Lipoxygenase (LOC100816880) in Glycine max

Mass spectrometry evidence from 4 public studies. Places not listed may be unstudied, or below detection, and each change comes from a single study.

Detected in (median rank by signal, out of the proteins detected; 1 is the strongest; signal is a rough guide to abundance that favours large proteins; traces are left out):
- miso (microbial community with Glycine max) | #120 of 1200 (1 study)
- alternative protein food | #520 of 4300 (1 study)
- tempeh (microbial community with Glycine max) | #440 of 1100 (1 study)
- root | #1500 of 5500 (1 study)

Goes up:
- leaves of soybean plants (Glycine max); Tetranychus urticae infestation (21 days) vs not infested: 2.2-fold (n=3)

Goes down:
- roots including hypocotyl of 4-day-old soybean seedlings, cultivar Enrei; flooding (2 days) vs non-flooded, in wild type: 1.8-fold (n=3)
- roots including hypocotyl of 4-day-old soybean seedlings, flooding-tolerant mutant line; flooding (2 days) vs non-flooded, in mutant line: 1.6-fold (n=3)